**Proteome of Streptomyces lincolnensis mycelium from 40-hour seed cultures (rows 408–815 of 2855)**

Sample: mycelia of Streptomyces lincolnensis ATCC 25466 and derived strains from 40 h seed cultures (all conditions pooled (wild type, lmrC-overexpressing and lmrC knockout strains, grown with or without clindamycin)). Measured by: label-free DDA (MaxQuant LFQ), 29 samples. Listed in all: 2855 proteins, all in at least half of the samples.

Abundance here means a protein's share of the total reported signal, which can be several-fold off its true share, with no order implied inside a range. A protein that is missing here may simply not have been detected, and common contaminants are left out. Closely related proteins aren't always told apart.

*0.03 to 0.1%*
Gene name	Protein
ackA	Acetate kinase OS
alaS	Alanine--tRNA ligase OS
alc	Probable allantoicase OS
atpB	ATP synthase subunit a OS
carB	Carbamoyl-phosphate synthase large chain OS
chdC	Coproheme decarboxylase
clpB	Chaperone protein ClpB OS
dapA	4-hydroxy-tetrahydrodipicolinate synthase OS
egtC	Gamma-glutamyl-hercynylcysteine sulfoxide hydrolase OS
gatC	Aspartyl/glutamyl-tRNA(Asn/Gln) amidotransferase subunit C OS
glmM	Phosphoglucosamine mutase OS
glyA	Serine hydroxymethyltransferase OS
hemE	Uroporphyrinogen decarboxylase OS
hisD	Histidinol dehydrogenase OS
hisG	ATP phosphoribosyltransferase OS
hisS	Histidine--tRNA ligase OS
icmF	Fused isobutyryl-CoA mutase OS
kbl	2-amino-3-ketobutyrate coenzyme A ligase OS
khpA	UPF0109 protein SLINC_6037 OS
lmbN	Lincomycin biosynthesis protein LmbN
lmbX	LmbX
map	Methionine aminopeptidase OS
melC1	Tyrosinase cofactor
metG	Methionine--tRNA ligase OS
mreB	Rod shape-determining protein OS
murA	UDP-N-acetylglucosamine 1-carboxyvinyltransferase OS
nusA	Transcription termination/antitermination protein NusA OS
pfkA	ATP-dependent 6-phosphofructokinase OS
priA	Phosphoribosyl isomerase A OS
proA	Gamma-glutamyl phosphate reductase OS
prs	Ribose-phosphate pyrophosphokinase OS
psuG	Pseudouridine-5-phosphate glycosidase OS
purE	N5-carboxyaminoimidazole ribonucleotide mutase OS
purH	Bifunctional purine biosynthesis protein PurH OS
purM	Phosphoribosylformylglycinamidine cyclo-ligase OS
purQ	Phosphoribosylformylglycinamidine synthase subunit PurQ OS
Q54375	LmbV protein OS
recA	Protein RecA OS
rimP	Ribosome maturation factor RimP OS
rnc	Ribonuclease 3 OS
rph	Ribonuclease PH OS
rpmI	50S ribosomal protein L35 OS
rpsL	30S ribosomal protein S12 OS
secF	Protein-export membrane protein SecF OS
secY	Protein translocase subunit SecY OS
sepF	Cell division protein SepF OS
SLINC_0210	ABC transporter iron(III)/siderophore-binding protein OS
SLINC_0239	LmbG
SLINC_0240	LmbF
SLINC_0242	LmbJ
SLINC_0364	Dioxygenase OS
SLINC_0376	Uncharacterized protein
SLINC_0467	Stress-inducible protein OS
SLINC_0621	ABC sugar transporter, permease component OS
SLINC_0670	Solute-binding lipoprotein OS
SLINC_0835	Glyceraldehyde-3-phosphate dehydrogenase OS
SLINC_1198	Uncharacterized protein
SLINC_1449	Adenylosuccinate lyase OS
SLINC_1524	3-oxoacyl-(ACP) reductase OS
SLINC_1569	Mannose-1-phosphate guanyltransferase OS
SLINC_1571	Phosphoenolpyruvate-dependent sugar phosphotransferase OS
SLINC_1588	Uncharacterized protein
SLINC_1697	Uncharacterized protein
SLINC_1763	Oxidoreductase OS
SLINC_1791	3-hydroxybutyryl-CoA dehydrogenase OS
SLINC_1870	Solute binding transport lipoprotein OS
SLINC_1871	Lipoprotein oligopeptide binding protein OS
SLINC_1904	Uncharacterized protein
SLINC_2032	Partitioning or sporulation protein OS
SLINC_2035	ADP-ribose pyrophosphatase OS
SLINC_2079	Modulator of DNA gyrase OS
SLINC_2080	Uncharacterized protein
SLINC_2114	Chelatase OS
SLINC_2121	Precorrin methylase OS
SLINC_2123	Metal binding protein OS
SLINC_2143	Aldehyde dehydrogenase OS
SLINC_2217	Cysteine desulfurase OS
SLINC_2221	Iron-regulated ABC-type transporter OS
SLINC_2258	Amino acid ABC transporter OS
SLINC_2328	Two-component system response regulator OS
SLINC_2396	Thioredoxin-like fold domain-containing protein
SLINC_2498	PspA-associated domain-containing protein
SLINC_2590	NADPH-dependent F420 reductase OS
SLINC_2702	2-dehydropantoate 2-reductase OS
SLINC_2725	Oxidoreductase OS
SLINC_2751	Dehydrogenase OS
SLINC_2881	Pyruvate, phosphate dikinase OS
SLINC_2941	Hit-family protein OS
SLINC_2955	Acyl-CoA synthetase OS
SLINC_2997	dTDP-4-dehydrorhamnose reductase OS
SLINC_3052	Uncharacterized protein
SLINC_3197	Hydroxymethylglutaryl-CoA lyase OS
SLINC_3203	Ferrichrome ABC transporter substrate-binding protein OS
SLINC_3268	Uncharacterized protein
SLINC_3433	UPF0434 protein SLINC_3433
SLINC_3458	Acyl-CoA dehydrogenase OS
SLINC_3474	Two-component system response regulator OS
SLINC_3614	UTP--glucose-1-phosphate uridylyltransferase OS
SLINC_3628	Fructose-specific permease OS
SLINC_3642	Uncharacterized protein
SLINC_3797	Secreted peptidase OS
SLINC_3857	Oxidoreductase OS
SLINC_3956	Sulfurtransferase OS
SLINC_3990	Phosphate import ATP-binding protein PstB OS
SLINC_4168	Long-chain-fatty-acid--CoA ligase OS
SLINC_4250	Uncharacterized protein
SLINC_4269	R3H domain-containing protein OS
SLINC_4282	Uncharacterized protein
SLINC_4285	DNA-binding protein OS
SLINC_4287	Peptidyl-prolyl cis-trans isomerase OS
SLINC_4315	3-methyl-2-oxobutanoate dehydrogenase E1-alpha chain OS
SLINC_4316	3-methyl-2-oxobutanoate dehydrogenase E1-beta chain OS
SLINC_4317	Dihydrolipoamide acetyltransferase component of pyruvate dehydrogenase complex OS
SLINC_4333	D-alanyl-D-alanine carboxypeptidase OS
SLINC_4367	Uncharacterized protein
SLINC_4632	Nucleoid-associated protein SLINC_4632 OS
SLINC_4665	Uncharacterized protein
SLINC_4757	Hypoxanthine phosphoribosyltransferase OS
SLINC_4838	Delta-aminolevulinic acid dehydratase OS
SLINC_5103	Putative secreted FAD-linked oxidase OS
SLINC_5296	Aldehyde dehydrogenase OS
SLINC_5329	ABC Fe(3+) transporter OS
SLINC_5414	ATP-binding protein OS
SLINC_5431	Fumarate hydratase class I OS
SLINC_5497	Putative peptide ABC transporter ATP-binding protein OS
SLINC_5549	Ferritin-like domain-containing protein
SLINC_5563	UBA/THIF-type NAD/FAD binding protein OS
SLINC_5580	Uncharacterized protein
SLINC_5584	Uncharacterized protein
SLINC_5618	Ribonucleoside-diphosphate reductase subunit beta OS
SLINC_5637	Anti-sigma factor OS
SLINC_5658	Methyltransferase OS
SLINC_5667	Malate oxidoreductase OS
SLINC_5745	Threonine synthase OS
SLINC_5769	Uncharacterized protein
SLINC_5777	Uncharacterized protein
SLINC_5780	ABC transporter ATP-binding protein OS
SLINC_5880	Enoyl-CoA hydratase OS
SLINC_5981	Uncharacterized protein
SLINC_6144	FtsK/SpoIIIE family protein OS
SLINC_6217	Uncharacterized protein
SLINC_6265	Inositol-1-monophosphatase OS
SLINC_6267	Two-component regulator OS
SLINC_6657	Beta-galactosidase OS
SLINC_6731	AMP-binding domain protein OS
SLINC_6778	Malate synthase OS
SLINC_6869	Uncharacterized protein
SLINC_6870	Citrate lyase beta chain OS
SLINC_6879	Uncharacterized protein
SLINC_7017	Putative peptide monooxygenase OS
SLINC_7062	Oxppcycle protein OS
SLINC_7065	Transketolase OS
SLINC_7099	Dihydrodipicolinate synthase OS
SLINC_7152	ABC transporter ATP-binding protein OS
SLINC_7164	Fatty acid oxidative multifunctional enzyme OS
SLINC_7209	Uncharacterized protein
SLINC_7223	Uncharacterized protein
SLINC_7233	Putative ADP-ribose pyrophosphatase OS
SLINC_7235	Uncharacterized protein
SLINC_7569	Putative secreted protein OS
SLINC_7704	Uncharacterized protein
SLINC_7845	Uncharacterized protein
SLINC_7874	ferredoxin--NADP(+) reductase
SLINC_7886	Solute-binding lipoprotein OS
SLINC_8107	Oxidoreductase OS
SLINC_8171	FAD dependent oxidoreductase OS
tdh	L-threonine 3-dehydrogenase OS
thyX	Flavin-dependent thymidylate synthase OS
trpC	Indole-3-glycerol phosphate synthase OS
trpS	Tryptophan--tRNA ligase OS

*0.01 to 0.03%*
Gene	Name
A0A1B1M3B0	Dihydrolipoyl dehydrogenase OS
add	Adenosine deaminase OS
argJ	Arginine biosynthesis bifunctional protein ArgJ OS
aroA	3-phosphoshikimate 1-carboxyvinyltransferase OS
aroB	3-dehydroquinate synthase OS
carA	Carbamoyl-phosphate synthase small chain OS
cmk	Cytidylate kinase OS
cpfC	Ferrochelatase OS
cysS	Cysteine--tRNA ligase OS
der	GTPase Der
dxr	1-deoxy-D-xylulose 5-phosphate reductoisomerase OS
dxs	1-deoxy-D-xylulose-5-phosphate synthase OS
egtB	Hercynine oxygenase OS
ffh	Signal recognition particle protein OS
gatD	Lipid II isoglutaminyl synthase (glutamine-hydrolyzing) subunit GatD
glmS	Glutamine--fructose-6-phosphate aminotransferase [isomerizing] OS
glmU	Bifunctional protein GlmU OS
guaB1	Inositol-5-monophosphate dehydrogenase OS
hisB	Imidazoleglycerol-phosphate dehydratase OS
hutI	Imidazolonepropionase OS
ilvD	Dihydroxy-acid dehydratase OS
ispG	4-hydroxy-3-methylbut-2-en-1-yl diphosphate synthase (flavodoxin) OS
lepA	Elongation factor 4 OS
leuA	2-isopropylmalate synthase OS
lexA	LexA repressor OS
mqnE	Aminodeoxyfutalosine synthase OS
mshC	L-cysteine:1D-myo-inositol 2-amino-2-deoxy-alpha-D-glucopyranoside ligase OS
mshD	Mycothiol acetyltransferase OS
murE	UDP-N-acetylmuramoyl-L-alanyl-D-glutamate--2,6-diaminopimelate ligase OS
murF	UDP-N-acetylmuramoyl-tripeptide--D-alanyl-D-alanine ligase OS
nadE	Glutamine-dependent NAD(+) synthetase OS
nnrE	Bifunctional NAD(P)H-hydrate repair enzyme
orn	Oligoribonuclease OS
P55049	Uncharacterized 17.2 kDa protein in melC2-rnhH intergenic region
polA	DNA polymerase I OS
prfA	Peptide chain release factor 1 OS
prfB	Peptide chain release factor 2 OS
purC	Phosphoribosylaminoimidazole-succinocarboxamide synthase OS
purD	Phosphoribosylamine--glycine ligase OS
pyrC	Dihydroorotase OS
pyrG	CTP synthase OS
rimM	Ribosome maturation factor RimM OS
rpmB	50S ribosomal protein L28 OS
rpsK	30S ribosomal protein S11 OS
SLINC_0258	LmbY
SLINC_0275	Putative acyl-CoA oxidase OS
SLINC_0317	Dipeptidyl aminopeptidase/acylaminoacyl peptidase OS
SLINC_0373	Oxidoreductase OS
SLINC_0411	Uncharacterized protein
SLINC_0433	Regulatory protein OS
SLINC_0503	Epoxide hydrolase OS
SLINC_0526	Oxidoreductase OS
SLINC_0569	Uncharacterized protein
SLINC_0750	Uncharacterized protein
SLINC_0802	Aspartate ammonia-lyase OS
SLINC_0832	Chaperone protein DnaK OS
SLINC_1109	Antibiotic ABC transporter ATP-binding protein OS
SLINC_1164	Aldolase OS
SLINC_1250	Uncharacterized protein
SLINC_1298	Aldehyde dehydrogenase OS
SLINC_1497	Uncharacterized protein
SLINC_1563	Uncharacterized protein
SLINC_1654	Putative Sun-family protein OS
SLINC_1810	Short chain dehydrogenase OS
SLINC_1855	Peptidylprolyl isomerase OS
SLINC_1862	Proteasome component OS
SLINC_1869	Two-component response regulator OS
SLINC_1873	Methionine synthase OS
SLINC_1877	Glycerol-3-phosphate dehydrogenase OS
SLINC_1893	Uncharacterized protein
SLINC_1897	ATP/GTP-binding protein OS
SLINC_1908	Transcriptional regulator OS
SLINC_1944	Aldehyde dehydrogenase OS
SLINC_2038	Glycosyl hydrolase OS
SLINC_2051	Hydrolase OS
SLINC_2059	Secreted protein OS
SLINC_2069	ABC transporter ATP-binding protein OS
SLINC_2096	Dehydrogenase OS
SLINC_2119	Precorrin-4 C11-methyltransferase OS
SLINC_2197	Uncharacterized protein
SLINC_2215	Uncharacterized protein
SLINC_2246	Nucleotide-binding protein SLINC_2246 OS
SLINC_2336	Aminopeptidase OS
SLINC_2355	Glutamate synthase large subunit OS
SLINC_2372	Uncharacterized protein
SLINC_2437	Transcriptional regulatory protein OS
SLINC_2460	Cyclase/dehydrase OS
SLINC_2495	Integral membrane efflux protein OS
SLINC_2552	Isomerase OS
SLINC_2557	Alpha-glucosidase OS
SLINC_2634	Uncharacterized protein
SLINC_2678	O-methyltransferase OS
SLINC_2770	Alpha-L-arabinofuranosidase OS
SLINC_2930	Uncharacterized protein
SLINC_2934	PhoH family protein OS
SLINC_2974	Phosphoglycerate mutase OS
SLINC_3000	Ribonuclease E
SLINC_3151	Sugar phosphate isomerase OS
SLINC_3183	Secreted protein OS
SLINC_3191	Uncharacterized protein
SLINC_3221	Cellobiose ABC transporter solute-binding protein OS
SLINC_3245	Uncharacterized protein
SLINC_3272	Uncharacterized protein
SLINC_3300	10 kDa chaperonin OS
SLINC_3304	dITP/XTP pyrophosphatase OS
SLINC_3305	Ribonuclease PH/Ham1 protein OS
SLINC_3307	Phosphotransferase system IIB component OS
SLINC_3311	Uncharacterized protein
SLINC_3315	CysO-cysteine peptidase
SLINC_3395	Organic hydroperoxide resistance protein OS
SLINC_3416	Two-component system response regulator OS
SLINC_3430	Transport protein OS
SLINC_3431	Mannose-6-phosphate isomerase OS
SLINC_3459	UDP-glucose 6-dehydrogenase OS
SLINC_3488	N-formimino-L-glutamate deiminase OS
SLINC_3505	Acetyl-CoA acetyltransferase OS
SLINC_3510	ABC transporter ATP-binding protein OS
SLINC_3513	Putative oxidoreductase OS
SLINC_3522	Lipoprotein OS
SLINC_3558	Putative cytochrome P450 OS
SLINC_3613	Molybdopterin biosynthesis protein OS
SLINC_3619	Putative regulatory protein FmdB zinc ribbon domain-containing protein
SLINC_3620	Purine nucleoside phosphorylase OS
SLINC_3629	1-phosphofructokinase OS
SLINC_3687	DNA-binding protein OS
SLINC_3688	D-alanyl-D-alanine carboxypeptidase OS
SLINC_3735	Pyridoxamine 5'-phosphate oxidase N-terminal domain-containing protein
SLINC_3757	Calcium binding protein OS
SLINC_3769	Iron repressor OS
SLINC_3775	Citrate synthase 2 OS
SLINC_3816	Uncharacterized protein
SLINC_3822	Lipoprotein OS
SLINC_3863	Trehalose-phosphate synthase OS
SLINC_3898	Transcriptional factor regulator OS
SLINC_3945	Uncharacterized protein
SLINC_3950	UPF0678 fatty acid-binding protein-like protein SLINC_3950 OS
SLINC_3992	Uncharacterized protein
SLINC_4047	MerR family transcriptional regulator OS
SLINC_4129	Uncharacterized protein
SLINC_4133	Uncharacterized protein
SLINC_4138	Uncharacterized protein
SLINC_4140	RNA polymerase sigma factor OS
SLINC_4178	Serine protease OS
SLINC_4203	ABC transporter ATP-binding protein OS
SLINC_4234	Uncharacterized protein
SLINC_4237	Beta-lactamase OS
SLINC_4251	Uncharacterized protein
SLINC_4257	RNA nucleotidyltransferase OS
SLINC_4306	Uncharacterized protein
SLINC_4337	Uncharacterized protein
SLINC_4394	Uncharacterized protein
SLINC_4433	AMIN-like domain-containing protein
SLINC_4556	GCN5-related N-acetyltransferase OS
SLINC_4585	LuxR family transcriptional regulator OS
SLINC_4626	Uncharacterized protein
SLINC_4634	Uncharacterized protein
SLINC_4672	Endoribonuclease L-PSP/chorismate mutase-like domain-containing protein
SLINC_4699	Transferase OS
SLINC_4742	Uncharacterized protein
SLINC_4799	Response regulator OS
SLINC_4906	Transcription regulator AsnC OS
SLINC_4945	NADH dehydrogenase subunit E OS
SLINC_4984	Oxidoreductase OS
SLINC_5004	Uncharacterized protein
SLINC_5008	UPF0336 protein SLINC_5008 OS
SLINC_5009	Uncharacterized protein
SLINC_5093	Butyrolactone receptor OS
SLINC_5094	NAD-dependent epimerase/dehydratase family protein OS
SLINC_5131	Uncharacterized protein
SLINC_5274	Sugar ABC transporter ATP-binding protein OS
SLINC_5278	Thymidine phosphorylase OS
SLINC_5297	Deoxyribose-phosphate aldolase OS
SLINC_5300	Phosphomannomutase OS
SLINC_5307	Maf-like protein SLINC_5307 OS
SLINC_5312	Enoyl-CoA hydratase OS
SLINC_5317	Uncharacterized protein
SLINC_5318	Lipoprotein OS
SLINC_5441	Polyphosphate glucokinase OS
SLINC_5495	Peptide/opine/nickel uptake family ABC transporter OS
SLINC_5518	Aminotransferase OS
SLINC_5521	Succinyl-diaminopimelate desuccinylase OS
SLINC_5534	Iron-sulfur cluster carrier protein OS
SLINC_5543	PHP C-terminal domain-containing protein OS
SLINC_5551	TetR family transcriptional regulator OS
SLINC_5571	NUDIX hydrolase OS
SLINC_5590	UPF0182 protein SLINC_5590 OS
SLINC_5605	RNA polymerase sigma factor OS
SLINC_5606	Anti-sigma factor OS
SLINC_5656	Superoxide dismutase OS
SLINC_5674	Uncharacterized protein
SLINC_5699	Oxygenase subunit OS
SLINC_5744	Homoserine dehydrogenase OS
SLINC_5753	YrdC domain-containing protein OS
SLINC_5786	Large Ala/Glu-rich protein OS
SLINC_5787	Methylmalonyl-CoA epimerase OS
SLINC_5890	Uncharacterized protein
SLINC_5893	TubF protein OS
SLINC_5942	Acetolactate synthase OS
SLINC_5956	Proline dehydrogenase OS
SLINC_5977	Methylmalonyl-CoA decarboxylase alpha subunit OS
SLINC_5982	Histidine kinase OS
SLINC_5988	5-carboxymethyl-2-hydroxymuconate delta-isomerase OS
SLINC_5996	Putative histone-like DNA-binding protein OS
SLINC_6014	Uncharacterized protein
SLINC_6074	Aminotransferase OS
SLINC_6130	CobQ/CobB/MinD/ParA nucleotide binding domain-containing protein
SLINC_6133	Uncharacterized protein
SLINC_6136	Uncharacterized protein
SLINC_6137	Uncharacterized protein
SLINC_6138	Uncharacterized protein
SLINC_6141	Secreted serine protease OS
SLINC_6161	Two-component regulator OS
SLINC_6281	Potassium transporter OS
SLINC_6290	PglY
SLINC_6352	NB-ARC domain-containing protein OS
SLINC_6406	Fatty acid oxidation complex alpha-subunit OS
SLINC_6597	Acetyltransferase OS
SLINC_6782	IclR-family transcriptional regulator OS
SLINC_7023	Peptide synthetase OS
SLINC_7033	Uncharacterized protein
SLINC_7034	Solute-binding lipoprotein OS
SLINC_7060	6-phosphogluconate dehydrogenase OS
SLINC_7122	Scramblase family protein OS
SLINC_7149	Acyl-[acyl-carrier protein] desaturase OS
SLINC_7163	Acetyl-CoA acetyltransferase OS
SLINC_7178	Transcriptional accessory protein OS
SLINC_7190	Nucleotide sugar-1-phosphate transferase OS
SLINC_7274	Sugar ABC transporter ATP-binding protein OS
SLINC_7334	Uncharacterized protein
SLINC_7573	Oxidoreductase OS
SLINC_7612	Putative phenylacetic acid degradation protein PaaA OS
SLINC_7790	Oxidoreductase OS
SLINC_8116	Sugar ABC transporter substrate-binding protein OS
tatA	Sec-independent protein translocase protein TatA OS
topA	DNA topoisomerase 1 OS
ung	Uracil-DNA glycosylase OS
xylB	Xylulose kinase OS
ychF	Ribosome-binding ATPase YchF OS